== GLYMA_08G230100 – Bet_v_1 domain-containing protein, Glycine max [I1KVZ9] ==

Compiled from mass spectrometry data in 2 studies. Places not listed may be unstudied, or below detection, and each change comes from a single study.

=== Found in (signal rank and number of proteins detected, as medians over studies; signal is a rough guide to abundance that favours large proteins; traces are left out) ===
* root  #260 of 5500 (1 study)
* radicle  #210 of 3100 (1 study)

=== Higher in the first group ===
* roots including hypocotyl of 4-day-old soybean seedlings, flooding-tolerant mutant line; flooding (2 days) vs non-flooded, in mutant line: 1.6× (n=3)